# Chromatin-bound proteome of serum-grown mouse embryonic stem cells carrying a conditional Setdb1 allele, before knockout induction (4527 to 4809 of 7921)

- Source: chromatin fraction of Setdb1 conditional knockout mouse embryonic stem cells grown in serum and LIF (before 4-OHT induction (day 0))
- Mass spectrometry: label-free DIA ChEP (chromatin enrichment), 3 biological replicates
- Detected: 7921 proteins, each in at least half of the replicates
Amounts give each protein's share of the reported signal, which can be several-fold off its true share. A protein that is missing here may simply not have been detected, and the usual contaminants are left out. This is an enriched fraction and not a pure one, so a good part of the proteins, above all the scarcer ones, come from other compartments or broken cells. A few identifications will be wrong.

- Jam2 Junctional adhesion molecule B [Q9JI59]	3.9 ppm, usual location: cell membrane and cell junction
- Zbtb49 Zinc finger and BTB domain-containing protein 49 [Q8BXX2]	3.9 ppm, usual location: cytoplasm and nucleus
- Cep68 Centrosomal protein of 68 kDa [Q8C0D9]	3.9 ppm, usual location: cytoplasm and cytoskeleton
- Uqcrc2 Cytochrome b-c1 complex subunit 2, mitochondrial [Q9DB77]	3.9 ppm, usual location: mitochondrion
- Smap1 Stromal membrane-associated protein 1 [Q91VZ6]	3.9 ppm, usual location: cell membrane
- Prkar1a cAMP-dependent protein kinase type I-alpha regulatory subunit [Q9DBC7]	3.9 ppm, usual location: cell membrane
- Dapk3 Death-associated protein kinase 3 [O54784]	3.9 ppm, usual location: nucleus and pml body
- Txndc5 Thioredoxin domain-containing protein 5 [Q91W90]	3.9 ppm, usual location: endoplasmic reticulum
- Hal Histidine ammonia-lyase [P35492]	3.9 ppm, found in 2 of 3
- Cfap36 Cilia- and flagella-associated protein 36 [Q8C6E0]	3.9 ppm, usual location: nucleus and cytoplasm
- Dpy19l1 Protein C-mannosyl-transferase DPY19L1 [A6X919]	3.9 ppm, usual location: endoplasmic reticulum
- Tmco6 Transmembrane and coiled-coil domain-containing protein 6 [Q8BQX5]	3.9 ppm, usual location: membrane
- Tbc1d10b TBC1 domain family member 10B [Q8BHL3]	3.9 ppm, usual location: cytoplasm
- Mex3a Mex3 RNA binding family member A [G3UYU0]	3.9 ppm
- Lars2 Probable leucine--tRNA ligase, mitochondrial [Q8VDC0]	3.9 ppm, usual location: mitochondrion
- Itgb1 Integrin beta-1 [P09055]	3.9 ppm, usual location: cell membrane and cell projection
- Mrpl9 Large ribosomal subunit protein bL9m [Q99N94]	3.9 ppm, usual location: mitochondrion
- Zbtb39 Zinc finger and BTB domain containing 39 [Q6PDK0]	3.9 ppm
- Rarg Retinoic acid receptor gamma [P18911]	3.9 ppm, usual location: nucleus and cytoplasm
- Peg10 Retrotransposon-derived protein PEG10 [Q7TN75]	3.9 ppm, usual location: extracellular vesicle membrane and cytoplasm
- Gpx7 Glutathione peroxidase 7 [Q99LJ6]	3.9 ppm, usual location: secreted
- Ralb Ras-related protein Ral-B [Q9JIW9]	3.9 ppm, usual location: cell membrane and midbody
- Znf622 Cytoplasmic 60S subunit biogenesis factor ZNF622 [Q91VY9]	3.9 ppm, usual location: cytoplasm and nucleus
- Cluh Clustered mitochondria protein homolog [A0A0R4J140]	3.9 ppm
- Arl1 ADP-ribosylation factor-like protein 1 [P61211]	3.9 ppm, usual location: Golgi and membrane
- Cic Protein capicua homolog [Q924A2]	3.8 ppm, usual location: nucleus
- R3hdm1 R3H domain containing 1 [E9Q9Q2]	3.8 ppm
- Stard10 START domain-containing protein 10 [Q9JMD3]	3.8 ppm, usual location: cell projection and cilium
- Lman2 Vesicular integral-membrane protein VIP36 [Q9DBH5]	3.8 ppm, usual location: Golgi
- Pkn3 Serine/threonine-protein kinase N3 [Q8K045]	3.8 ppm, usual location: nucleus and cytoplasm
- Mpp1 55 kDa erythrocyte membrane protein [P70290]	3.8 ppm, usual location: cell membrane and cell projection
- Mettl23 Histone-arginine methyltransferase METTL23 [A2AA28]	3.8 ppm, usual location: nucleus and cytoplasm
- Nuak2 NUAK family SNF1-like kinase 2 [Q8BZN4]	3.8 ppm
- Kif1b Kinesin-like protein KIF1B [Q60575]	3.8 ppm, usual location: cytoplasm and cytoskeleton
- Sike1 Suppressor of IKBKE 1 [Q9CPR7]	3.8 ppm, usual location: cytoplasm
- Golph3l Golgi phosphoprotein 3-like [Q8R088]	3.8 ppm, usual location: Golgi
- Suclg2 Succinate--CoA ligase [GDP-forming] subunit beta, mitochondrial [Q9Z2I8]	3.8 ppm, usual location: mitochondrion
- Stk38l Serine/threonine-protein kinase 38-like [Q7TSE6]	3.8 ppm, usual location: cytoplasm and cytoskeleton
- Trafd1 TRAF-type zinc finger domain-containing protein 1 [Q3UDK1]	3.8 ppm
- Camsap1 Calmodulin regulated spectrin-associated protein 1 [A0A0A0MQE5]	3.8 ppm
- Dnajc1 DnaJ homolog subfamily C member 1 [Q61712]	3.8 ppm, usual location: endoplasmic reticulum and nucleus
- Erp44 Endoplasmic reticulum resident protein 44 [Q9D1Q6]	3.8 ppm, usual location: endoplasmic reticulum
- Asb3 Ankyrin repeat and SOCS box protein 3 [Q9WV72]	3.8 ppm, usual location: cytoplasm
- Cyp20a1 Cytochrome P450 20A1 [Q8BKE6]	3.8 ppm, usual location: membrane
- Tppp3 Tubulin polymerization-promoting protein family member 3 [Q9CRB6]	3.8 ppm, usual location: cytoplasm and cytoskeleton
- Aimp2 Aminoacyl tRNA synthase complex-interacting multifunctional protein 2 [Q8R010]	3.8 ppm, usual location: cytoplasm and cytosol
- Zfp839 Zinc finger protein 839 [E9PUU5]	3.8 ppm
- Smcr8 Guanine nucleotide exchange protein SMCR8 [Q3UMB5]	3.8 ppm, usual location: cytoplasm and nucleus
- Surf4 Surfeit locus protein 4 [Q64310]	3.8 ppm, usual location: endoplasmic reticulum and Golgi
- Rabif Guanine nucleotide exchange factor MSS4 [Q91X96]	3.8 ppm
- Hacd3 Very-long-chain (3R)-3-hydroxyacyl-CoA dehydratase 3 [Q8K2C9]	3.8 ppm, usual location: endoplasmic reticulum
- Tmem131 Transmembrane protein 131 [O70472]	3.8 ppm, usual location: membrane
- Tusc3 Dolichyl-diphosphooligosaccharide--protein glycosyltransferase subunit TUSC3 [Q8BTV1]	3.7 ppm, usual location: endoplasmic reticulum
- Vangl1 Vang-like protein 1 [Q80Z96]	3.7 ppm, found in 2 of 3, usual location: cell membrane
- Trim2 Tripartite motif-containing protein 2 [Q9ESN6]	3.7 ppm, usual location: cytoplasm
- Smarcd3 SWI/SNF-related matrix-associated actin-dependent regulator of chromatin subfamily D member 3 [Q6P9Z1]	3.7 ppm, usual location: nucleus
- Yif1b Protein YIF1B [Q9CX30]	3.7 ppm, usual location: endoplasmic reticulum and Golgi
- Znrd2 Protein ZNRD2 [P56873]	3.7 ppm, usual location: cytoplasm
- Pacs1 Phosphofurin acidic cluster sorting protein 1 [Q8K212]	3.7 ppm, usual location: Golgi
- Ttc9c Tetratricopeptide repeat protein 9C [Q810A3]	3.7 ppm
- Cbs Cystathionine beta-synthase [Q91WT9]	3.7 ppm, usual location: cytoplasm and nucleus
- Atp1b1 Sodium/potassium-transporting ATPase subunit beta-1 [P14094]	3.7 ppm, usual location: cell membrane and apical cell membrane
- Rab3gap1 Rab3 GTPase-activating protein catalytic subunit [Q80UJ7]	3.7 ppm, usual location: cytoplasm and endoplasmic reticulum
- Wrn Bifunctional 3'-5' exonuclease/ATP-dependent helicase WRN [O09053]	3.7 ppm, usual location: nucleus and nucleolus
- Mad2l2 Mitotic spindle assembly checkpoint protein MAD2B [Q9D752]	3.7 ppm, usual location: nucleus and cytoplasm
- Ube2f NEDD8-conjugating enzyme UBE2F [Q9CY34]	3.7 ppm
- Tprg1l Tumor protein p63-regulated gene 1-like protein [Q9DBS2]	3.7 ppm, found in 2 of 3, usual location: cytoplasmic vesicle and secretory vesicle
- Psmb6 Proteasome subunit beta type-6 [Q60692]	3.7 ppm, usual location: cytoplasm and nucleus
- Sh3bp4 SH3 domain-binding protein 4 [Q921I6]	3.7 ppm, usual location: membrane and clathrin-coated pit
- Nfatc4 Nuclear factor of activated T-cells, cytoplasmic 4 [Q8K120]	3.7 ppm, usual location: cytoplasm and nucleus
- Gm7072 Predicted gene 7072 [A0A3B2WCF4]	3.7 ppm
- Dpm1 Dolichol-phosphate mannosyltransferase subunit 1 [O70152]	3.7 ppm, usual location: endoplasmic reticulum
- Sos1 Son of sevenless homolog 1 [Q62245]	3.7 ppm
- Ppp1r13b Apoptosis-stimulating of p53 protein 1 [Q62415]	3.7 ppm, usual location: cytoplasm and nucleus
- Pdxdc1 Pyridoxal-dependent decarboxylase domain-containing protein 1 [Q99K01]	3.7 ppm
- Aven Cell death regulator Aven [Q9D9K3]	3.7 ppm, usual location: endomembrane system
- Dap3 Small ribosomal subunit protein mS29 [Q9ER88]	3.7 ppm, usual location: mitochondrion
- Tut4 Terminal uridylyltransferase 4 [B2RX14]	3.7 ppm, usual location: nucleus and cytoplasm
- Ift70a1 Intraflagellar transport protein 70A1 [Q99J38]	3.7 ppm, usual location: cell projection and cilium
- Tspyl1 Testis-specific Y-encoded-like protein 1 [O88852]	3.7 ppm, usual location: nucleus and nucleolus
- Pura Transcriptional activator protein Pur-alpha [P42669]	3.7 ppm, usual location: nucleus
- Mical1 [F-actin]-monooxygenase MICAL1 [Q8VDP3]	3.7 ppm, usual location: cytoplasm and cytoskeleton
- Arl8b ADP-ribosylation factor-like protein 8B [Q9CQW2]	3.7 ppm, usual location: late endosome membrane and lysosome
- Brip1 Fanconi anemia group J protein homolog [Q5SXJ3]	3.7 ppm, usual location: nucleus and cytoplasm
- Arid5a AT-rich interactive domain-containing protein 5A [Q3U108]	3.7 ppm, usual location: nucleus
- Gna11 Guanine nucleotide-binding protein subunit alpha-11 [P21278]	3.7 ppm, usual location: cell membrane and cytoplasm
- Osbp Oxysterol-binding protein 1 [Q3B7Z2]	3.7 ppm, usual location: cytoplasm and cytosol
- Myc Myc proto-oncogene protein [P01108]	3.7 ppm, usual location: nucleus and nucleoplasm
- Copz1 Coatomer subunit zeta-1 [P61924]	3.7 ppm, usual location: cytoplasm and Golgi
- Dbnl Drebrin-like protein [Q62418]	3.7 ppm, usual location: cytoplasm and cytoskeleton
- Nt5c2 Cytosolic purine 5'-nucleotidase [Q3V1L4]	3.7 ppm, usual location: cytoplasm and cytosol
- Wdr53 WD repeat-containing protein 53 [Q9DB94]	3.7 ppm
- Ptgr2 Prostaglandin reductase 2 [Q8VDQ1]	3.7 ppm, usual location: cytoplasm
- Cert1 Ceramide transfer protein [Q9EQG9]	3.7 ppm, usual location: cytoplasm and Golgi
- Fech Ferrochelatase, mitochondrial [P22315]	3.6 ppm, usual location: mitochondrion
- Mfsd10 Major facilitator superfamily domain-containing protein 10 [Q9D2V8]	3.6 ppm, usual location: nucleus and cell membrane
- Zfp772 Zinc finger protein 772 [Q3UQL6]	3.6 ppm
- Plxnb2 Plexin-B2 [B2RXS4]	3.6 ppm, usual location: cell membrane
- Gatb Glutamyl-tRNA(Gln) amidotransferase subunit B, mitochondrial [Q99JT1]	3.6 ppm, usual location: mitochondrion
- Sdccag8 Serologically defined colon cancer antigen 8 homolog [Q80UF4]	3.6 ppm, usual location: cytoplasm and cytoskeleton
- Klhl11 Kelch-like protein 11 [Q8CE33]	3.6 ppm
- Anxa5 Annexin A5 [P48036]	3.6 ppm
- Ptpn3 Tyrosine-protein phosphatase non-receptor type 3 [A2ALK8]	3.6 ppm, usual location: cell membrane and cytoplasm
- Tubb1 Tubulin beta-1 chain [A2AQ07]	3.6 ppm, usual location: cytoplasm and cytoskeleton
- Fbf1 Fas-binding factor 1 [A2A870]	3.6 ppm, usual location: cytoplasm and cytoskeleton
- Fbxw11 F-box/WD repeat-containing protein 11 [Q5SRY7]	3.6 ppm, usual location: cytoplasm and nucleus
- Gbf1 Golgi-specific brefeldin A-resistance guanine nucleotide exchange factor 1 [Q6DFZ1]	3.6 ppm, usual location: Golgi and endoplasmic reticulum
- Nek9 Serine/threonine-protein kinase Nek9 [Q8K1R7]	3.6 ppm, usual location: cytoplasm and nucleus
- Patj InaD-like protein [Q63ZW7]	3.6 ppm, usual location: cell junction and tight junction
- Rars2 Probable arginine--tRNA ligase, mitochondrial [Q3U186]	3.6 ppm, usual location: mitochondrion
- Trmt10c tRNA methyltransferase 10 homolog C [Q3UFY8]	3.6 ppm, usual location: mitochondrion
- Osbpl10 Oxysterol-binding protein-related protein 10 [S4R1M9]	3.6 ppm, usual location: cytoplasm and cytoskeleton
- Ergic1 Endoplasmic reticulum-Golgi intermediate compartment protein 1 [Q9DC16]	3.6 ppm, usual location: endoplasmic reticulum and Golgi
- Ccdc15 Coiled-coil domain-containing protein 15 [Q8C9M2]	3.6 ppm, usual location: cytoplasm and cytoskeleton
- Blvra Biliverdin reductase A [Q9CY64]	3.6 ppm, usual location: cytoplasm and cytosol
- Sorbs3 Vinexin [Q9R1Z8]	3.6 ppm, usual location: cell junction and focal adhesion
- Cars2 Probable cysteine--tRNA ligase, mitochondrial [Q8BYM8]	3.6 ppm, usual location: mitochondrion
- Map4k3 Mitogen-activated protein kinase kinase kinase kinase 3 [Q99JP0]	3.6 ppm
- Gpatch2l G patch domain-containing protein 2-like [Q6PE65]	3.6 ppm
- Rbm20 RNA-binding protein 20 [Q3UQS8]	3.6 ppm, usual location: nucleus and cytoplasm
- Sox1 Transcription factor SOX-1 [P53783]	3.6 ppm, usual location: nucleus
- Rnf216 E3 ubiquitin-protein ligase RNF216 [P58283]	3.6 ppm, usual location: cytoplasm and cytoplasmic vesicle
- Zfp850 Zinc finger protein 850 [J3QPC5]	3.6 ppm
- Vat1 Synaptic vesicle membrane protein VAT-1 homolog [Q62465]	3.6 ppm, usual location: cytoplasm and mitochondrion
- Zfp719 Zinc finger protein 719 [Q8BIV1]	3.6 ppm
- Ypel5 Protein yippee-like 5 [P62700]	3.6 ppm, usual location: nucleus and cytoplasm
- Dtd1 D-aminoacyl-tRNA deacylase 1 [Q9DD18]	3.6 ppm, usual location: nucleus and cytoplasm
- Skic2 Superkiller complex protein 2 [Q6NZR5]	3.6 ppm, usual location: nucleus and cytoplasm
- Dctd Deoxycytidylate deaminase [Q8K2D6]	3.6 ppm
- Dgcr6 Protein DGCR6 [O35347]	3.6 ppm
- Ccdc93 Coiled-coil domain-containing protein 93 [Q7TQK5]	3.6 ppm, usual location: early endosome
- Cog2 Conserved oligomeric Golgi complex subunit 2 [Q921L5]	3.6 ppm, usual location: Golgi
- Rdh12 Retinol dehydrogenase 12 [Q8BYK4]	3.6 ppm
- Stk11 Serine/threonine-protein kinase STK11 [Q9WTK7]	3.6 ppm, usual location: nucleus and cytoplasm
- C1qbp Complement component 1 Q subcomponent-binding protein, mitochondrial [Q8R5L1]	3.6 ppm
- Kyat1 Kynurenine--oxoglutarate transaminase 1 [Q8BTY1]	3.6 ppm, usual location: cytoplasm and cytosol
- Vps4a Vacuolar protein sorting-associated protein 4A [Q8VEJ9]	3.6 ppm, usual location: late endosome membrane and midbody
- Znhit1 Zinc finger HIT domain-containing protein 1 [Q8R331]	3.5 ppm, usual location: nucleus
- Atl3 Atlastin-3 [Q91YH5]	3.5 ppm, usual location: endoplasmic reticulum
- Rasa3 Ras GTPase-activating protein 3 [Q60790]	3.5 ppm, found in 2 of 3
- Mfn1 Mitofusin-1 [Q811U4]	3.5 ppm, usual location: mitochondrion
- Phkb Phosphorylase b kinase regulatory subunit beta [Q7TSH2]	3.5 ppm, usual location: cell membrane
- Stat6 Signal transducer and transcription activator 6 [P52633]	3.5 ppm, usual location: cytoplasm and nucleus
- Wdr90 WD repeat-containing protein 90 [Q6ZPG2]	3.5 ppm, usual location: cytoplasm and cytoskeleton
- Syne3 Nesprin-3 [Q4FZC9]	3.5 ppm, usual location: nucleus and rough endoplasmic reticulum
- Ankrd28 Serine/threonine-protein phosphatase 6 regulatory ankyrin repeat subunit A [Q505D1]	3.5 ppm, usual location: nucleus and nucleoplasm
- Zfp963 Zinc finger protein 963 [D3Z2T8]	3.5 ppm
- Zfp87 Zinc finger protein 87 [Q8K2A4]	3.5 ppm
- Stk4 Serine/threonine-protein kinase 4 [Q9JI11]	3.5 ppm, usual location: cytoplasm and nucleus
- Metap2 Methionine aminopeptidase 2 [O08663]	3.5 ppm, usual location: cytoplasm
- Taf11 Transcription initiation factor TFIID subunit 11 [Q99JX1]	3.5 ppm, usual location: nucleus
- Sap25 Sin3 associated polypeptide [E9Q529]	3.5 ppm
- Spcs3 Signal peptidase complex subunit 3 [Q6ZWQ7]	3.5 ppm, usual location: endoplasmic reticulum
- Sdcbp Syntenin-1 [O08992]	3.5 ppm, usual location: cell junction and focal adhesion
- Zfp11 Zinc finger protein 11 [P10751]	3.5 ppm, usual location: nucleus
- Ap3b1 AP-3 complex subunit beta-1 [Q9Z1T1]	3.5 ppm, usual location: cytoplasmic vesicle and clathrin-coated vesicle membrane
- Mrpl3 Large ribosomal subunit protein uL3m [Q99N95]	3.5 ppm, usual location: mitochondrion
- Vps37c Vacuolar protein sorting-associated protein 37C [Q8R105]	3.5 ppm, usual location: late endosome membrane
- Bin1 Myc box-dependent-interacting protein 1 [O08539]	3.5 ppm, usual location: nucleus and cytoplasm
- Pim1 Serine/threonine-protein kinase pim-1 [P06803]	3.5 ppm, usual location: cytoplasm and nucleus
- Cenpk Centromere protein K [Q9ESN5]	3.5 ppm, usual location: nucleus and chromosome
- Aplp2 Amyloid beta (A4) precursor-like protein 2 [Q60709]	3.5 ppm
- Spata2 Spermatogenesis-associated protein 2 [Q8K004]	3.5 ppm, usual location: cytoplasm and nucleus
- Pcyt1b Choline-phosphate cytidylyltransferase B [Q811Q9]	3.5 ppm, usual location: endoplasmic reticulum and cytoplasm
- Foxm1 Forkhead box M1 [Q6P1H7]	3.5 ppm
- Aldh1l1 Cytosolic 10-formyltetrahydrofolate dehydrogenase [Q8R0Y6]	3.5 ppm, usual location: cytoplasm and cytosol
- Clint1 Clathrin interactor 1 [Q5SUH7]	3.5 ppm
- Pygo2 Pygopus 2 [Q80V76]	3.5 ppm
- Cyth2 Cytohesin-2 [P63034]	3.5 ppm, usual location: cell membrane and cytoplasm
- Znf653 Zinc finger protein 653 [Q6YND2]	3.5 ppm, usual location: nucleus
- Pacsin3 Protein kinase C and casein kinase II substrate protein 3 [Q99JB8]	3.5 ppm, usual location: cytoplasm and cell membrane
- 2610021A01Rik RIKEN cDNA 2610021A01 gene [E9Q0Q3]	3.5 ppm
- Zeb1 Zinc finger E-box-binding homeobox 1 [Q64318]	3.5 ppm, usual location: nucleus
- PcgF3 Polycomb group RING finger protein 3 [Q8BTQ0]	3.4 ppm, usual location: nucleus and nucleoplasm
- Rnf168 E3 ubiquitin-protein ligase RNF168 [Q80XJ2]	3.4 ppm, usual location: nucleus
- Atxn7l2 Ataxin 7-like 2 [B7ZCC4]	3.4 ppm
- Dcaf12l1 DDB1- and CUL4-associated factor 12-like protein 1 [Q8CBW4]	3.4 ppm
- Ppfibp1 Liprin-beta-1 [Q8C8U0]	3.4 ppm, usual location: cytoplasm and cell cortex
- Dis3l DIS3-like exonuclease 1 [Q8C0S1]	3.4 ppm, usual location: cytoplasm
- Fyn Tyrosine-protein kinase Fyn [P39688]	3.4 ppm, usual location: cytoplasm and nucleus
- Tprkb EKC/KEOPS complex subunit Tprkb [Q8QZZ7]	3.4 ppm, usual location: cytoplasm and cytosol
- Dnajc16 DnaJ homolog subfamily C member 16 [Q80TN4]	3.4 ppm, usual location: endoplasmic reticulum
- Dhrs13 Dehydrogenase/reductase SDR family member 13 [Q5SS80]	3.4 ppm, usual location: secreted
- Prps1l1 ribose-phosphate diphosphokinase [Q8C5R8]	3.4 ppm
- Fam91a1 Protein FAM91A1 [Q3UVG3]	3.4 ppm, usual location: Golgi and cytoplasmic vesicle
- Smn1 Survival motor neuron protein [P97801]	3.4 ppm, usual location: nucleus and gem
- Comt Catechol O-methyltransferase [O88587]	3.4 ppm, usual location: cytoplasm and cell membrane
- Opa1 Dynamin-like GTPase OPA1, mitochondrial [P58281]	3.4 ppm, usual location: mitochondrion
- Pdk1 [Pyruvate dehydrogenase (acetyl-transferring)] kinase isozyme 1, mitochondrial [Q8BFP9]	3.4 ppm, usual location: mitochondrion
- Stoml2 Stomatin-like protein 2, mitochondrial [Q99JB2]	3.4 ppm, usual location: cell membrane and mitochondrion
- Ric1 Guanine nucleotide exchange factor subunit RIC1 [Q69ZJ7]	3.4 ppm, usual location: cytoplasm and cytosol
- Akr1b8 Aldose reductase-related protein 2 [P45377]	3.4 ppm, usual location: cytoplasm
- Map3k11 Mitogen-activated protein kinase kinase kinase 11 [Q80XI6]	3.4 ppm, usual location: cytoplasm and cytoskeleton
- Ascc2 Activating signal cointegrator 1 complex subunit 2 [Q91WR3]	3.4 ppm, usual location: nucleus
- Ube2a Ubiquitin-conjugating enzyme E2 A [Q9Z255]	3.4 ppm, usual location: late endosome and lysosome
- Zmpste24 CAAX prenyl protease 1 homolog [Q80W54]	3.4 ppm, usual location: endoplasmic reticulum and nucleus
- Cradd Death domain-containing protein CRADD [O88843]	3.4 ppm, usual location: cytoplasm and nucleus
- Selenbp1 Methanethiol oxidase [P17563]	3.3 ppm, usual location: nucleus and cytoplasm
- Zfp58 Zinc finger protein 58 [P16372]	3.3 ppm, usual location: nucleus
- Fer Tyrosine-protein kinase Fer [P70451]	3.3 ppm, usual location: cytoplasm and cytoskeleton
- Mrps27 Small ribosomal subunit protein mS27 [Q8BK72]	3.3 ppm, usual location: cytoplasm and mitochondrion
- Foxi3 Forkhead box protein I3 [D3Z120]	3.3 ppm, usual location: nucleus
- Cxadr Coxsackievirus and adenovirus receptor homolog [P97792]	3.3 ppm, usual location: cell membrane and basolateral cell membrane
- Ythdf1 YTH domain-containing family protein 1 [P59326]	3.3 ppm, usual location: cytoplasm and p-body
- Capn2 Calpain-2 catalytic subunit [O08529]	3.3 ppm, usual location: cytoplasm and cell membrane
- Rabgef1 Rab5 GDP/GTP exchange factor [Q9JM13]	3.3 ppm, usual location: cytoplasm and early endosome
- Ppp1r11 E3 ubiquitin-protein ligase PPP1R11 [Q8K1L5]	3.3 ppm
- Phc2 Polyhomeotic-like protein 2 [Q9QWH1]	3.3 ppm, usual location: nucleus
- Sec23ip Sec23 interacting protein [G3X928]	3.3 ppm
- Mif4gd MIF4G domain-containing protein [Q3UBZ5]	3.3 ppm, usual location: cytoplasm and nucleus
- Cnot9 CCR4-NOT transcription complex subunit 9 [Q9JKY0]	3.3 ppm, usual location: nucleus and cytoplasm
- Ptrhd1 Putative peptidyl-tRNA hydrolase PTRHD1 [D3Z4S3]	3.3 ppm
- Arrb2 Beta-arrestin-2 [Q91YI4]	3.3 ppm, usual location: cytoplasm and nucleus
- Gabarapl2 Gamma-aminobutyric acid receptor-associated protein-like 2 [P60521]	3.3 ppm, usual location: cytoplasmic vesicle and autophagosome
- Homez Homeobox and leucine zipper protein Homez [Q80W88]	3.3 ppm, usual location: nucleus
- Stxbp1 Syntaxin-binding protein 1 [O08599]	3.3 ppm, usual location: cytoplasm and cytosol
- Cep164 Centrosomal protein 164 [A0A1L1SSA4]	3.3 ppm
- Cttnbp2nl CTTNBP2 N-terminal-like protein [Q99LJ0]	3.3 ppm, usual location: cell projection and lamellipodium
- Rnf31 E3 ubiquitin-protein ligase RNF31 [Q924T7]	3.3 ppm, usual location: cytoplasm
- Zc3h7b Zinc finger CCCH type containing 7B [F8VPP8]	3.3 ppm
- Zfyve19 Abscission/NoCut checkpoint regulator [Q9DAZ9]	3.3 ppm, usual location: cytoplasm and cytoskeleton
- Sptbn2 Spectrin beta chain [Q68FG2]	3.3 ppm
- Spop Speckle-type POZ protein [Q6ZWS8]	3.3 ppm, usual location: nucleus
- Platr25 Pluripotency associated transcript 25 [A0A1Y7VIS4]	3.3 ppm
- Dhx57 Putative ATP-dependent RNA helicase DHX57 [Q6P5D3]	3.3 ppm
- Acsl1 Long-chain-fatty-acid--CoA ligase 1 [P41216]	3.3 ppm, usual location: mitochondrion and peroxisome
- Zfp788 Zinc finger protein 788 [Q8BUQ3]	3.3 ppm
- Cfap298 Cilia- and flagella-associated protein 298 [Q8BL95]	3.3 ppm, usual location: cytoplasm and cytoskeleton
- Eif2ak4 eIF-2-alpha kinase GCN2 [Q9QZ05]	3.3 ppm, usual location: cytoplasm
- Tcf7l2 Transcription factor 7 like 2, T cell specific, HMG box [F6XQR1]	3.3 ppm
- Wdr35 WD repeat-containing protein 35 [Q8BND3]	3.3 ppm, usual location: cytoplasm and cytoskeleton
- Vps16 Vacuolar protein sorting-associated protein 16 homolog [G3X8X7]	3.3 ppm
- Rbbp9 Serine hydrolase RBBP9 [O88851]	3.3 ppm
- Ears2 Nondiscriminating glutamyl-tRNA synthetase EARS2, mitochondrial [Q9CXJ1]	3.3 ppm, usual location: mitochondrion
- Pprc1 Peroxisome proliferator-activated receptor gamma coactivator-related protein 1 [Q6NZN1]	3.3 ppm, usual location: nucleus
- Crtap Cartilage-associated protein [Q9CYD3]	3.3 ppm, usual location: secreted and extracellular space
- Eif4enif1 Eukaryotic translation initiation factor 4E transporter [Q9EST3]	3.3 ppm, usual location: cytoplasm and nucleus
- Zfp871 Zinc finger protein 871 [G5E905]	3.3 ppm
- Hibch 3-hydroxyisobutyryl-CoA hydrolase, mitochondrial [Q8QZS1]	3.3 ppm, usual location: mitochondrion
- Zfp870 Zinc finger protein 870 [Q6NZJ3]	3.2 ppm
- Mroh1 Maestro heat-like repeat-containing protein family member 1 [E0CZ22]	3.2 ppm, usual location: lysosome
- Hmga2 High mobility group AT-hook 2 [Q6NSP9]	3.2 ppm
- Fam204a Protein FAM204A [Q8C6C7]	3.2 ppm
- Gstp2 Glutathione S-transferase P 2 [P46425]	3.2 ppm
- Arfgap2 ADP-ribosylation factor GTPase-activating protein 2 [Q99K28]	3.2 ppm, usual location: cytoplasm and Golgi
- Ago1 Protein argonaute-1 [Q8CJG1]	3.2 ppm, usual location: cytoplasm and p-body
- Apip Methylthioribulose-1-phosphate dehydratase [Q9WVQ5]	3.2 ppm, usual location: cytoplasm
- Q8K2W9 Uncharacterized protein C14orf93 homolog	3.2 ppm, usual location: secreted
- Yrdc Threonylcarbamoyl-AMP synthase [Q3U5F4]	3.2 ppm, usual location: cytoplasm and mitochondrion
- Galt Galactose-1-phosphate uridylyltransferase [Q03249]	3.2 ppm
- Gstz1 Maleylacetoacetate isomerase [Q9WVL0]	3.2 ppm, usual location: cytoplasm
- Gdi1 Rab GDP dissociation inhibitor alpha [P50396]	3.2 ppm, usual location: cytoplasm and Golgi
- Hormad1 HORMA domain-containing protein 1 [Q9D5T7]	3.2 ppm, usual location: nucleus and chromosome
- Arhgef39 Rho guanine nucleotide exchange factor 39 [Q66JY6]	3.2 ppm, usual location: cell membrane
- Abi1 Abl interactor 1 [Q8CBW3]	3.2 ppm, usual location: cytoplasm and nucleus
- Commd1 COMM domain-containing protein 1 [Q8K4M5]	3.2 ppm, usual location: nucleus and cytoplasm
- Mark3 MAP/microtubule affinity-regulating kinase 3 [Q03141]	3.2 ppm, usual location: cell membrane and cell projection
- Tp53bp2 Apoptosis-stimulating of p53 protein 2 [Q8CG79]	3.2 ppm, usual location: cytoplasm and perinuclear region
- Gca Grancalcin [Q8VC88]	3.2 ppm, usual location: cytoplasm and cytoplasmic granule membrane
- Vars2 Valine--tRNA ligase, mitochondrial [Q3U2A8]	3.2 ppm, usual location: mitochondrion
- Epb41l1 Band 4.1-like protein 1 [Q9Z2H5]	3.2 ppm, usual location: cytoplasm and cytoskeleton
- Aak1 AP2-associated protein kinase 1 [Q3UHJ0]	3.2 ppm, usual location: cell membrane and membrane
- Ca13 Carbonic anhydrase 13 [Q9D6N1]	3.2 ppm
- Afap1 Actin filament-associated protein 1 [Q80YS6]	3.2 ppm, usual location: cytoplasm and cytoskeleton
- Dtx3 Probable E3 ubiquitin-protein ligase DTX3 [Q80V91]	3.2 ppm, usual location: cytoplasm
- Mettl4 N(6)-adenine-specific methyltransferase METTL4 [Q3U034]	3.2 ppm, usual location: nucleus
- Trappc13 Trafficking protein particle complex subunit 13 [Q3TIR1]	3.2 ppm
- Commd3 COMM domain-containing protein 3 [Q63829]	3.2 ppm, usual location: cytoplasm and nucleus
- Q8C4P0 Uncharacterized protein KIAA1958 homolog	3.2 ppm
- Zbtb26 Zinc finger and BTB domain containing 26 [Q6P9Q3]	3.2 ppm
- Fkbp9 Peptidyl-prolyl cis-trans isomerase FKBP9 [Q9Z247]	3.2 ppm, usual location: endoplasmic reticulum
- Ehd3 EH domain-containing protein 3 [Q9QXY6]	3.2 ppm, usual location: recycling endosome membrane and cell membrane
- AW146154 Expressed sequence AW146154 [Q3TPQ7]	3.2 ppm
- Vps53 Vacuolar protein sorting-associated protein 53 homolog [Q8CCB4]	3.2 ppm, usual location: Golgi and endosome membrane
- Aldh7a1 Alpha-aminoadipic semialdehyde dehydrogenase [Q9DBF1]	3.2 ppm, usual location: cytoplasm and cytosol
- Hdac8 Histone deacetylase 8 [Q8VH37]	3.2 ppm, usual location: nucleus and chromosome
- Dpysl3 Dihydropyrimidinase-like 3 [E9PWE8]	3.2 ppm
- Arfip1 Arfaptin-1 [G5E8V9]	3.2 ppm, usual location: Golgi
- Mogs Mannosyl-oligosaccharide glucosidase [Q80UM7]	3.2 ppm, usual location: endoplasmic reticulum
- Fign Fidgetin [Q9ERZ6]	3.2 ppm, usual location: nucleus and cytoplasm
- Zfp931 Zinc finger protein 931 [A2AHM2]	3.2 ppm
- Supv3l1 ATP-dependent RNA helicase SUPV3L1, mitochondrial [Q80YD1]	3.2 ppm, usual location: nucleus and mitochondrion
- Gstt1 Glutathione S-transferase theta-1 [Q64471]	3.1 ppm, usual location: cytoplasm and nucleus